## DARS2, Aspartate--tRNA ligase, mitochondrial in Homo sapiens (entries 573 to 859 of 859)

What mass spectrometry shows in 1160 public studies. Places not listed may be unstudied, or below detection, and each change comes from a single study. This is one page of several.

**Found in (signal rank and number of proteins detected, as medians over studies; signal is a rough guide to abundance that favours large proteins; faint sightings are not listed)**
• myospheres: #1700 of 2500 (1 study)
• sensorimotor cortex: #1900 of 3200 (1 study)
• pancreatic duct-like organoids: #2400 of 5200 (2 studies, 2200 to 2600)
• bile duct: #2300 of 4600 (1 study)
• Huh-7 Lunet cells: #1700 of 2700 (1 study)
• H1944 cells: #1700 of 2700 (1 study)
• lung microvascular endothelial cells: #2300 of 4600 (1 study)
• iPSC-derived cardioids: #2300 of 4600 (1 study)
• lentoid bodies: #3200 of 8700 (1 study)
• soleus muscle: #2300 of 4700 (2 studies, 1800 to 2900)
• gingival fibroblasts (Homo sapiens with Human alphaherpesvirus 1): #2400 of 5200 (1 study)
• MD55A3 cells: #3000 of 7700 (1 study)
• HMEC-1 cells: #2000 of 3300 (1 study)
• cerebral cortex: #2500 of 5500 (4 studies, 1600 to 2600)
• blood neutrophils: #2100 of 3900 (6 studies, 1100 to 2500)
• hTERT RPE-1 cells: #3000 of 7800 (2 studies, 3000 to 3100)
• SQ20B cells: #2000 of 3200 (1 study)
• Ewing sarcoma cells: #3000 of 7300 (1 study)
• KM12L4a cells: #2600 of 5600 (1 study)
• mature monocyte-derived dendritic cells (Homo sapiens with human herpesvirus 2): #2200 of 3800 (1 study)
• bronchoalveolar lavage fluid: #2400 of 4600 (1 study)
• middle temporal gyrus: #2000 of 3200 (1 study)
• low-density neutrophils: #2000 of 3200 (1 study)
• synovial fibroblasts: #2700 of 6000 (1 study)
• C3A cells: #2100 of 3400 (1 study)
• midbrain organoids: #2800 of 6300 (1 study)
• liver spheroids: #2700 of 5900 (1 study)
• 2102Ep cells: #2000 of 3200 (1 study)
• H4 neuroglioma cells: #2100 of 3500 (1 study)
• pancreatic neuroendocrine neoplasm: #3000 of 7000 (1 study)
• Caki-1 cells: #2100 of 3400 (1 study)
• HGEK-16 gingival keratinocytes (Homo sapiens with Aggregatibacter aphrophilus): #2000 of 3300 (1 study)
• temporal artery: #2300 of 4200 (1 study)
• nasal epithelium ALI culture: #2300 of 4300 (1 study)
• adipose tissue mast cells: #1900 of 3000 (1 study)
• RPTEC/TERT1 cells: #2100 of 3300 (2 studies, 1700 to 2500)
• nasal epithelium ALI culture (Homo sapiens with Severe acute respiratory syndrome coronavirus 2): #2400 of 4300 (1 study)
• hESC-derived organoids: #3100 of 7200 (1 study)
• luminal progenitor cells: #2800 of 5800 (1 study)
• skin mast cells: #2000 of 2900 (1 study)
• trophoblast stem cells: #2600 of 5200 (2 studies, 2300 to 2900)
• CCRF-CEM cells: #2200 of 3600 (1 study)
• LPS141 cells: #3000 of 6600 (1 study)
• KGN cells: #2500 of 4600 (2 studies, 2400 to 2500)
• MKL-1 cells (Homo sapiens with Merkel cell polyomavirus): #2300 of 3900 (1 study)
• olfactory bulb: #2100 of 3300 (1 study)
• dental pulp stem cells: #2400 of 4400 (1 study)
• skin fibroblasts: #2800 of 5700 (3 studies, 1500 to 5300)
• K029A cells: #3000 of 6600 (1 study)
• coronary artery endothelial cells: #2500 of 4700 (3 studies, 2000 to 3000)
• hepatocyte spheroids: #2100 of 3200 (3 studies, 1700 to 2300)
• MOLT-4 cells: #2800 of 5600 (2 studies, 2600 to 2900)
• blastocyst: #2800 of 5800 (1 study)
• HGEK-16 gingival keratinocytes (Homo sapiens with Aggregatibacter aphrophilus with Aggregatibacter actinomycetemcomitans): #2200 of 3300 (1 study)
• HLE-B3 cells: #2600 of 4600 (1 study)
• monocytes: #2000 of 3000 (3 studies, 1100 to 2100)
• naive pluripotent stem cells: #2500 of 4300 (1 study)
• SCC13 cells: #2500 of 4400 (1 study)
• HSB-2 cells: #2200 of 3300 (1 study)
• SKOV3-IP1 cells: #3000 of 6300 (1 study)
• ACHN cells: #2200 of 3400 (1 study)
• mesenchymal stem cells: #3200 of 6900 (2 studies, 3000 to 3300)
• EBC-1 cells: #3200 of 7100 (1 study)
• anterior lens capsule: #2800 of 5500 (1 study)
• colon cancer cells: #3000 of 6100 (1 study)
• SK-OV-3 cells: #2700 of 4800 (3 studies, 1900 to 2800)
• activated CD4+ T cells: #2200 of 3400 (1 study)
• VL-17A cells: #3000 of 6100 (1 study)
• ECRF24 cells: #2200 of 3300 (1 study)
• pluripotent stem cell-derived neurons: #2500 of 4100 (1 study)
• fibroblasts (Homo sapiens with human cytomegalovirus): #3200 of 6600 (1 study)
• testis: #3000 of 5700 (1 study)
• kidney organoids: #2600 of 4200 (1 study)
• SW48 cells: #2300 of 3400 (1 study)
• IMR-90 cells: #3400 of 7500 (1 study)
• KARPAS-45 cells: #2300 of 3400 (1 study)
• dermal lymphatic endothelial cells: #2800 of 4600 (1 study)
• iPSC-derived midbrain dopaminergic neurons: #3400 of 6800 (2 studies, 3000 to 3700)
• temporal cortex: #2800 of 4800 (2 studies, 2800 to 2900)
• nasal mucosa: #2600 of 4000 (1 study)
• H9 embryonic stem cells: #2800 of 4600 (1 study)
• articular chondrocytes: #3500 of 7200 (1 study)
• RPE1 cells: #3000 of 5100 (2 studies, 2600 to 3300)
• bone marrow mesenchymal stromal cells: #3200 of 5800 (1 study)
• SK-MEL-147 cells: #3700 of 8000 (1 study)
• urinary bladder: #2800 of 4600 (1 study)
• head and neck squamous cell carcinoma tumor: #4000 of 9200 (1 study)
• LOUCY cells: #2500 of 3600 (1 study)
• telencephalic organoids: #3300 of 5900 (1 study)
• granulosa cells: #3100 of 5200 (2 studies, 2700 to 3500)
• SiHa cells (Homo sapiens with Human papillomavirus type 16): #2700 of 3900 (1 study)
• intracellular in epithelial cells (Pseudomonas aeruginosa with Homo sapiens): #2800 of 4200 (1 study)
• CaOV3 cells: #3100 of 5000 (1 study)
• SK-N-SH cells (Homo sapiens with Severe acute respiratory syndrome coronavirus 2): #3000 of 4600 (1 study)
• neutrophils: #3200 of 5000 (1 study)
• high-grade glioma: #3000 of 4600 (1 study)
• ARPE-19 cells: #3700 of 6600 (2 studies, 3300 to 4100)
• MRC-5 cells (Homo sapiens with Simian adenovirus Y25 with Severe acute respiratory syndrome coronavirus 2): #3600 of 5900 (1 study)
• aortic smooth muscle cells: #3400 of 5300 (1 study)
• double-positive cells: #3600 of 5800 (1 study)
• MRC-5 cells: #3700 of 5900 (1 study)
• LM2 cells: #4100 of 7400 (1 study)
• 2-cell embryo: #3800 of 6100 (1 study)
• HEL cells: #3600 of 5500 (1 study)
• LX-2 cells: #4300 of 7300 (2 studies, 3900 to 4600)
• neurons: #3900 of 5800 (1 study)

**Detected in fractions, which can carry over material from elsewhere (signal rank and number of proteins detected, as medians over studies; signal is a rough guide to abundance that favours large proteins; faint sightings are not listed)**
• HEK293T cells, mitochondria: #100 of 2800 (3 studies, 95 to 260)
• SH-SY5Y cells, mitochondria: #110 of 3000 (1 study)
• K562 cells, mitochondria: #160 of 3100 (1 study)
• HEK293 cells, mitochondria: #180 of 2900 (7 studies, 50 to 500)
• U2OS cells, mitochondria: #170 of 2100 (1 study)
• HepG2 cells, mitochondria: #230 of 1700 (1 study)
• HEK293 cells, soluble fraction: #380 of 4300 (1 study)
• HEK293T cells, lysosomes: #350 of 2700 (1 study)
• HD-MB03 cells, nucleus: #330 of 2200 (1 study)
• MCF7 cells, membrane and organelle fraction: #320 of 1800 (1 study)
• LAPC-4 cells, extracellular vesicles: #690 of 5600 (1 study)
• K562 cells, NP-40-soluble fraction: #690 of 5400 (1 study)
• HAP1 cells, mitochondria: #500 of 2700 (1 study)
• PC-3 cells, membranes: #670 of 4600 (1 study)
• HEK293 cells, nucleoplasm: #600 of 3700 (2 studies, 500 to 700)
• fibroblasts, organelles: #850 of 6700 (1 study)
• kidney tubulointerstitium, extracellular matrix-enriched fraction: #410 of 1500 (1 study)
• metastatic melanoma tissue, extracellular vesicles: #820 of 6000 (1 study)
• glioblastoma cells, mitochondria-associated membranes: #920 of 7500 (1 study)
• K562 cells, mitochondria soluble fraction: #510 of 2200 (1 study)
• U2OS cells, mitochondrial membranes: #680 of 3600 (1 study)
• fibroblasts, organelles (Homo sapiens with Murine respirovirus): #950 of 6700 (1 study)
• MOLM-13 cells, mitochondria: #560 of 2100 (1 study)
• HCT116 cells, nucleus: #860 of 4700 (1 study)
• retinal pigment epithelium, mitochondria-enriched fraction: #880 of 4100 (1 study)
• HEK293T cells, FUS droplets: #680 of 2400 (1 study)
• HEK293F cells, cytoplasm: #1100 of 5700 (1 study)
• 16HBE14o- cells, microvesicles: #930 of 3800 (1 study)
• U2OS cells, mitochondria-enriched membranes: #950 of 3900 (1 study)
• Huh7 cells, nucleus: #1000 of 4200 (1 study)
• HEK293F cells, microsomes: #950 of 3500 (1 study)
• angular gyrus, sarkosyl-insoluble fraction: #1400 of 7500 (1 study)
• fibroblasts, nucleus: #1400 of 6600 (1 study)
• fibroblasts, nucleus (Homo sapiens with Murine respirovirus): #1500 of 6600 (1 study)
• Huh7 cells, cytoplasm: #1600 of 5700 (1 study)

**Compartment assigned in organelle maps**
• mitochondrion: U2OS cells, NCI-H1975 cells, NCI-H2009 cells, Flp-In 293 cells, MRC-5 cells, fibroblasts, HFFF2 cells, liver, HEK293 cells, THP-1 cells, iNeurons, iPSC-CMs, CFBE41o- cells, A549 cells

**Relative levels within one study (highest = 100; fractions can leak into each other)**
• HCC1937 cells 100, MCF7 cells 98, HCC1569 cells 92, LCC2 cells 91, down to HCC1187 cells 57
• HCC2157 cells 100, HCC1937 cells 84, HCC1599 cells 74, MDA-MB-453 cells 69, down to MDA-MB-231 cells 46
• hepatocytes 100, Kupffer cells 56, liver sinusoidal endothelial cells 41, hepatic stellate cells 17
• ML-2 cells 100, HL-60 cells 78, SKM-1 cells 58, OCI-AML2 cells 58, down to NB4 cells 15
• A375 cells 100, SH-4 cells 82, RPMI-7951 cells 42, SK-MEL-3 cells 34, down to G-361 cells 27
• KYSE-270 cells 100, SU.86.86 cells 81, TT cells 55, COR-L24 cells 42
• NUGC cells 100, HFE cells 32, MKN cells 30
• HEK293T cells 100, SK-N-AS cells 54, CAL-33 cells 51, Jurkat cells 31
• HEK293T cells 100, U2OS cells 65, RPE1 cells 53, HCT116 cells 50
• HuH-1 cells 100, PLC/PRF/5 cells 100, PH5CH hepatocytes 67, HLF cells 62, down to SNU-182 cells 22
• K562 cells 100, MCF7 cells 80, SK-MEL-2 cells 72, A431 cells 67, down to SK-MEL-147 cells 23
• MIA PaCa-2 cells 100, AsPC-1 cells 83, Panc 10.05 cells 58, HPAC cells 52, down to PANC-1 cells 30
• HuH-1 cells 100, PLC/PRF/5 cells 99, PH5CM-LTb1 cells 73, PH5CH cells 67, down to SNU-182 cells 22
• GIN8 cells 100, astrocytes 52, GIN31 cells 51, GIN28 cells 36
• GIN8 cells membranes 100, astrocytes membranes 82, GIN31 cells membranes 47, GIN28 cells membranes 39
• OVSAHO cells 100, KURAMOCHI cells 65, NIH:OVCAR-3 cells 62, A2780 cells 59, down to CaOV3 cells 17
• MCF10A cells 100, BT-549 cells 32, MDA-MB-231 cells 15
• fractions of HEK293T cells: whole 100, SEC61b-positive ER membrane vesicles 54, microsomes 37
• fractions of MDA-MB-231 cells: motile vesicles 100, blebbisomes 49, large extracellular vesicles 11, small extracellular vesicles 8

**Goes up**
• 22Rv1 prostate cancer cells vs benign RWPE-1 cells, both in MEM, in human 22Rv1 prostate cancer cells vs human RWPE-1 benign prostate epithelial cells: 2.1x (n=3)
• adipogenic differentiation (14 days) vs undifferentiated, in human bone marrow-derived mesenchymal stromal cells expanded in culture: 2.4x (n=5)
• 30 days of differentiation vs undifferentiated stem cells, in human neocortex-derived neuroepithelial stem cell cultures: 2.8x (n=3)
• 60 days of differentiation vs undifferentiated stem cells, in human neocortex-derived neuroepithelial stem cell cultures: 3.3x (n=3)
• 90 days of differentiation vs undifferentiated stem cells, in human neocortex-derived neuroepithelial stem cell cultures: 3x (n=3)
• 120 days of differentiation vs undifferentiated stem cells, in human neocortex-derived neuroepithelial stem cell cultures: 2.3x (n=2)
• rosiglitazone vs solvent control, in adipocytes differentiated in culture from stromal vascular fraction cells of human subcutaneous adipose tissue: 4.1x (n=7)
• invasive carcinoma vs FOXJ1-negative epithelium, in laser-microdissected epithelial cells from human fallopian tube lesions and high-grade serous carcinoma: 2.1x (n=6)
• MG132 vs DMSO in cysteine-free medium, in human HEK293T cells: 2x (n=4)
• day 11 vs day 7 of culture, in human hematopoietic stem cells cultured ex vivo: 6.2x (n=4)
• narciclasine (24 h) vs DMSO, in human HMC3 microglial cells: 1.7x (n=3)
• Torin2 (24 h) vs DMSO, in human HMC3 microglial cells: 2x (n=3)
• iPSC 201B7 vs parental dermal fibroblasts, in human induced pluripotent stem cells 201B7 vs human dermal fibroblasts HDF1388 in culture: 2.3x (n=3)
• day 60 vs day 5 of maturation, wild type, in human iPSC-derived cardiomyocytes: 2.9x (n=3)
• day 60 vs day 5 of maturation, cTnC D65A mutant, in human iPSC-derived cardiomyocytes: 2.6x (n=3)
• day 3 of neuronal differentiation vs undifferentiated iPSCs, in human KOLF2.1J iPSCs differentiated into neurons in culture: 1.5x (n=5)
• day 5 vs day 0 of doxycycline-induced NGN3 differentiation, in human NGN3-inducible iPSC-derived neurons (NGN3m line) differentiated in culture: 2.3x (n=3)
• day 5 vs day 3 of doxycycline-induced NGN3 differentiation, in human NGN3-inducible iPSC-derived neurons (NGN3m line) differentiated in culture: 1.9x (n=3)
• chronic BRAF-inhibitor resistant vs parental, both DMSO-treated, in human K029A melanoma cells: 1.5x (n=3)
• PMA vs untreated, in SNORD127-inactivated cells, in human K562 cells with SNORD127 gene inactivated: 1.5x (n=3)
• PMA vs untreated, in SNORD91A-inactivated cells, in human K562 cells with SNORD91A gene inactivated: 1.5x (n=4)
• hepatocellular carcinoma tumor vs adjacent non-tumor tissue, in liver tissue from patients with hepatocellular carcinoma: 2.9x (n=124)
• hepatocellular carcinoma tumor vs matched adjacent non-tumor tissue, in liver tissue of hepatocellular carcinoma patients: 2.1x (n=8)
• hepatocellular carcinoma tumor vs adjacent non-tumorous liver, in immune cell-depleted cell pellets (tumor, hepatocyte and stromal cells) from liver tissue of patients with hepatocellular carcinoma: 2.1x (n=29)
• apalutamide-resistant vs parental, in human LNCaP prostate cancer cells grown in 2D culture: 2.3x (n=3)
• bicalutamide-resistant vs parental, in human LNCaP prostate cancer cells grown as 3D organoids in matrix: 1.6x (n=4)
• apalutamide-resistant vs parental, in human LNCaP prostate cancer cells grown as 3D organoids in matrix: 1.6x (n=4)
• compound T (48 h) vs DMSO, in human LNCaP cells: 1.5x (n=3)
• co-culture with neural progenitor cells vs spheroids alone, in human MCF-7 breast cancer cells FACS-sorted from 3D spheroids: 1.5x (n=4)
• acinar cell carcinoma vs normal, in formalin-fixed paraffin-embedded pancreas tissue from people: 2.3x (n=9)
• pancreatoblastoma vs normal, in formalin-fixed paraffin-embedded pancreas tissue from people: 1.8x (n=9)
• day 59 duct-like organoids vs day 13 pancreatic progenitors, in pancreatic cells differentiated in vitro from human embryonic stem cell line HUES8: 1.7x (n=3)
• day 8 vs day 0 of neuronal induction, 3D culture, in human ReNcell neural stem cells differentiated into neurons: 1.4x (n=2)
• day 18 vs day 0 of neuronal induction, 3D culture, in human ReNcell neural stem cells differentiated into neurons: 1.5x (n=2)
• differentiation for 10 days vs undifferentiated, wild type, in human SH-SY5Y neuroblastoma cells: 1.6x (n=3)
• long-term endurance training vs untrained, in men, in vastus lateralis skeletal muscle of adult men: 1.4x (n=9)
• semantic dementia vs non-demented controls, in laser-microdissected grey matter of temporal cortex from human post-mortem brain: 1.8x (n=22)
• MVA infection (12 h) vs mock-infected (12 h), in PMA-differentiated human THP-1 macrophages: 1.4x (n=2)
• MVA infection with cytosine arabinoside (12 h) vs mock-infected (12 h), in PMA-differentiated human THP-1 macrophages: 1.4x (n=2)
• etoposide-resistant WERI-ETOR vs parental WERI-RB1, in human WERI-RB1 retinoblastoma cells: 1.7x (n=5)

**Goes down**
• CR-1-31-B (10 nM, 36 h) vs DMSO, in human A375 melanoma cells: 1.8x (n=4)
• CR-1-31-B (10 nM, 36 h) vs DMSO, in BRAF-inhibitor-resistant human A375R melanoma cells selected with PLX4032: 1.5x (n=4)
• osteogenic induction for 14 days vs growth medium (day 0), mock control cells, in human ASC/TERT1 adipose-derived mesenchymal stem cells carrying an empty vector: 1.6x (n=3)
• EBV infection (2 days) vs uninfected, in primary B cells isolated from human peripheral blood and cultured: 1.4x (n=3)
• EBV infection (4 days) vs uninfected, in primary B cells isolated from human peripheral blood and cultured: 1.4x (n=3)
• EBV infection (7 days) vs uninfected, in primary B cells isolated from human peripheral blood and cultured: 1.4x (n=3)
• EBV infection (14 days) vs uninfected, in primary B cells isolated from human peripheral blood and cultured: 1.4x (n=3)
• EBV infection (28 days) vs uninfected, in primary B cells isolated from human peripheral blood and cultured: 1.4x (n=3)
• BT-549 triple-negative breast cancer cells vs non-tumorigenic MCF-10A cells, in human BT-549 breast cancer cells vs human MCF-10A breast epithelial cells: 3.1x (n=9)
• 3D culture vs 2D culture, in human C3A hepatocellular carcinoma cells: 1.5x (n=3)
• day 70 vs day 0 of differentiation, in human cerebral organoids derived from stem cells: 1.5x (n=4)
• day 120 vs day 0 of differentiation, in human cerebral organoids derived from stem cells: 1.6x (n=4)
• ADAM12S overexpression vs ZsGreen control, in human H1688 small cell lung cancer cells stably expressing ZsGreen: 1.6x (n=3)
• heat shock vs control, in crude chromatin fraction of human HEK293 cells: 1.5x (n=3)
• MFN2 knockout vs wild type, in human HEK293 cells: 1.6x (n=5)
• COX6B1 knockout vs wild type, in human HEK293 cells: 1.8x (n=3)
• ATP5F1B knockout vs wild type, in human HEK293 cells: 1.8x (n=3)
• chronic heat stress 39 °C for 4 days vs 37 °C, Hsp90α knockout, in human HEK293T cells: 1.7x (n=3)
• chronic heat stress 39 °C for 4 days vs 37 °C, Hsp90β knockout, in human HEK293T cells: 1.6x (n=3)
• elesclomol with CuCl2 vs vehicle (DMSO), in human HT-1080 fibrosarcoma cells: 1.3x (n=3)
• ionizing radiation-induced senescence vs proliferating cells, in human hTERT RPE-1 retinal pigment epithelial cells: 3.1x (n=4)
• Inflachromene (5 days) vs untreated, in proliferative early-passage human IMR90 lung fibroblasts: 1.9x (n=3)
• Crohn's disease vs healthy control, in intestinal biopsies (ileum or colon) from newly diagnosed, treatment-naive patients and healthy controls: 1.7x (n=67)
• day 9 of differentiation vs day 0 iPSCs, in human Ff-I01 iPSCs differentiated into hepatocyte-like cells in 2D culture: 1.5x (n=3)
• day 11 of differentiation vs day 0 iPSCs, in human Ff-I01 iPSCs differentiated into hepatocyte-like cells in 2D culture: 1.6x (n=3)
• day 13 of differentiation vs day 0 iPSCs, in human Ff-I01 iPSCs differentiated into hepatocyte-like cells in 2D culture: 1.3x (n=3)
• apical-out suspension culture vs Matrigel culture, both in differentiation medium for 6 days, in human jejunal enteroids derived from adult stem cells: 1.7x (n=4)
• MYLIP knockdown vs non-targeting control, in lysosomes isolated by Lyso-IP from human K562 CRISPRi cells (total lysosomal extract): 1.3x (n=3)
• chromophobe renal cell carcinoma tumour vs adjacent healthy kidney tissue, in adjacent non-tumour kidney tissue from patients with chromophobe renal cell carcinoma: 1.9x (n=10)
• day 34 vs day 22 of differentiation, in kidney organoids differentiated from human induced pluripotent stem cells: 1.8x (n=3)
• day 15 of differentiation vs day 0, wild type, in human LUHMES cells differentiated towards neurons in culture: 1.7x (n=3)
• long-term estrogen-deprived (LTED) vs parental, both serum-starved and unstimulated, in human MCF7 breast cancer cells: 1.9x (n=3)
• tamoxifen-resistant (TAMR) vs parental, both serum-starved and unstimulated, in human MCF7 breast cancer cells: 1.9x (n=3)
• long-term estrogen-deprived (LTED) cells in their own estrogen-free medium vs parental cells in normal medium, in human MCF7 breast cancer cells: 1.5x (n=3)
• tamoxifen-resistant (TAMR) cells with 4-hydroxytamoxifen vs parental cells in normal medium, in human MCF7 breast cancer cells: 1.6x (n=3)
• TR-57 (150 nM, 48 h) vs DMSO vehicle, in human MDA-MB-231 triple-negative breast cancer cells: 2x (n=11)
• MDA-MB-231 triple-negative breast cancer cells vs non-tumorigenic MCF-10A cells, in human MDA-MB-231 breast cancer cells vs human MCF-10A breast epithelial cells: 6.4x (n=9)
• PC3 prostate cancer cells vs benign RWPE-1 cells, both in MEM, in human PC3 prostate cancer cells vs human RWPE-1 benign prostate epithelial cells: 2.1x (n=3)
• palbociclib alone (enlarged) vs palbociclib plus Torin1 for 6 days, in human RPE1 cells arrested in G1 with palbociclib: 2.1x (n=3)
• MZ1-resistant vs parental, in human SUM159 breast cancer cells: 1.7x (n=4)

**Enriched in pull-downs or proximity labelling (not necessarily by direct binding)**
• FLAG-SPSB1 pull-down vs empty vector pull-down, in anti-FLAG pull-downs from human 293FT cells: quantified only in SPSB1 bait (n=4)
• 3xFLAG-AMBRA1 pull-down vs 3xFLAG alone, in anti-FLAG pull-downs from human BT-12 atypical teratoid rhabdoid tumor cells: 2.1x (n=5)
• PHB2-BirA*-Flag pull-down vs BirA*-Flag alone, in streptavidin pull-downs from human cultured cells expressing BirA*-Flag fusions: 3x (n=3)
• UXT BioID vs EGFP BioID, starvation, in streptavidin pull-downs of BioID-labelled proteins from human Flp-In T-REx 293 cells: 2.6x (n=3)
• TurboID-UPF3B wild type vs TurboID control, in proximity-labelled proteins in human Flp-In T-REx 293 UPF3B knockout cells: quantified only in UPF3B wild type (n=3)
• GTPBP8-BirA* vs mitochondrial targeting sequence-BirA* control, in streptavidin pull-downs of biotinylated proteins from mitochondria of human HEK293 Flp-In T-REx cells expressing BirA* fusions: 3.1x (n=3)
• GTPBP8 S124A-BirA* vs mitochondrial targeting sequence-BirA* control, in streptavidin pull-downs of biotinylated proteins from mitochondria of human HEK293 Flp-In T-REx cells expressing BirA* fusions: 2.6x (n=3)
• MTS-APEX2 labelling pull-down vs negative control, in streptavidin pull-downs of biotin-labelled proteins from human HEK293 cells expressing mitochondrial matrix-targeted APEX2: 27x (n=3)
• hydroxylamine-treated (S-palmitoylated protein enrichment) vs no hydroxylamine control, in acyl-biotin exchange streptavidin pull-downs from human HEK293 cells: 10x (n=4)
• HA-CCDC127 pull-down vs mock, both in FAM136A knockout cells, in anti-HA immunoprecipitates from human HEK293 Flp-In T-REx FAM136A knockout cells grown on glucose: quantified only in HA-CCDC127 (n=4)
• Strep-tagged ubiquitin pull-down vs empty beads, in Strep-Tactin pull-downs from human HEK293T whole cell extract: 3.5x (n=3)
• Af1521 beads vs empty beads, with wild-type PARP14 expressed, in Af1521 macrodomain pull-downs from human HEK293T cells expressing YFP-PARP14 vs empty control-bead pull-downs from human HEK293T cells expressing YFP-PARP14: quantified only in WT Af1521 (n=5, technical repeats)
• TurboID::SQSTM1 pull-down vs TurboID alone, in streptavidin pull-downs of biotinylated proteins from human HEK-293T cells transduced with lentiviral constructs: 2x (n=4)
• anti-TOPBP1 pull-down vs control IgG pull-down, in anti-TOPBP1 or control IgG pull-downs from human HEK293TN cells: quantified only in TOPBP1 IP (n=9)
• HA-FLAG-CCNF pull-down vs HA-FLAG-TBC1D7 pull-down, in anti-HA pull-downs from human SH-SY5Y cells stably expressing HA-FLAG-tagged proteins: 3.5x (n=3)
• Env BioID vs negative control, in BioID proximity-labelled proteins from human T-REx HEK293 cells: 4.3x (n=4)
• NS2A BioID vs negative control, in BioID proximity-labelled proteins from human T-REx HEK293 cells: 4.5x (n=3)
• NS4A BioID vs negative control, in BioID proximity-labelled proteins from human T-REx HEK293 cells: 5.2x (n=4)
• NS4B BioID vs negative control, in BioID proximity-labelled proteins from human T-REx HEK293 cells: 6.5x (n=4)
• AR pull-down vs normal rabbit serum control pull-down, both with DHT for 2 h, in RIME chromatin pull-downs from human VCaP cells: quantified only in AR DMSO DHT (n=3)

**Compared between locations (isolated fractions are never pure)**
• density fraction 8 vs fraction 1, in extracellular vesicles isolated by density gradient from postmortem brain tissue of individuals with Alzheimer's disease: 3x higher (n=5)
• immune-enriched vs tumor-enriched cellular neighborhood, in archival FFPE triple-negative breast cancer tissue, laser-microdissected cellular neighborhoods: 2.1x lower (n=4)
• membrane/organelle fraction vs cytosol, resting cells, in Homo sapiens CD4+ T cells: 4.6x higher (n=3)
• nucleus vs cytoplasm in mock-infected cells, in Homo sapiens cultured cells: 1.9x lower (n=4)
• cultured fibroblasts vs cultured keratinocytes, in Homo sapiens: 1.9x lower (n=5)
• nuclear vs cytoplasmic fraction, mock-infected, in Homo sapiens foreskin fibroblasts: 2.7x lower (n=3)
• HBMEC/ciB vs hCMEC/D3 plasma membrane, in Homo sapiens plasma membrane: 1.8x lower (n=3)
• nuclear fraction vs cytoplasmic fraction, in Homo sapiens HEK293F cells: 5.9x lower (n=4)
• microsomes vs cell lysate, in human HEK293T cells expressing cleavable epitope-tagged SEC61b: 2.8x lower (n=3)
• hepatic stellate cells vs hepatocytes, in Homo sapiens: 4.8x lower (n=3)
• Huh-7 Lunet hepatoma cells vs HEK293 cells, in Homo sapiens: 1.5x lower (n=4)
• hiPS cells vs HEK293 cells, both carrying inducible KRAB-dCas9, in Homo sapiens: 2x lower (n=3)
• neurites vs somata, wild-type ZNF804A, in Homo sapiens iPSC-derived cortical neurons: 1.5x lower (n=5)
• KURAMOCHI vs OVSAHO cells, in Homo sapiens: 1.5x lower (n=6)
• KURAMOCHI vs CAOV3 cells, in Homo sapiens: 3.7x higher (n=6)
• liver sinusoidal endothelial cells vs hepatocytes, in Homo sapiens: 2.2x lower (n=3)
• MCF-7 vs HEK293 cells, in Homo sapiens: 1.9x higher (n=3)
• MoVes vs small EVs, in extracellular vesicles from human MDA-MB-231 breast cancer cells: 14x higher (n=3)
• nucleus vs whole cell input, in human neural stem cells: 1.5x higher (n=4)
• SCC-25 cells vs HSC-6 cells, in Homo sapiens: 2x lower (n=3)

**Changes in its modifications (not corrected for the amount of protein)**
• S242 phosphorylation (Q6PI48): cisplatin for 24 h vs untreated, V5-CT45 cells, in human OVCAR5 ovarian cancer cells: quantified only in CT45 untreated (n=4)
• S242 phosphorylation (Q6PI48): DYRK1B-SFB overexpression (doxycycline, 36 h) vs DYRK1B control line, in human RPE1 epithelial cells: 1.4x lower (n=2)
• S242 phosphorylation (Q6PI48): DYRK1A(WT)-SFB overexpression vs parental, in human RPE-1 retinal pigment epithelial cells: 1.3x lower (n=4)
• T219 phosphorylation (Q6PI48): USP7 inhibitor (2 h) vs untreated, in human retinal pigment epithelial cells: 3x lower (n=3)
• T219 phosphorylation (Q6PI48): USP7 inhibitor (4 h) vs untreated, in human retinal pigment epithelial cells: 3.1x lower (n=2)
• T219 phosphorylation (Q6PI48): okadaic acid vs untreated, in human retinal pigment epithelial cells: 2x lower (n=3)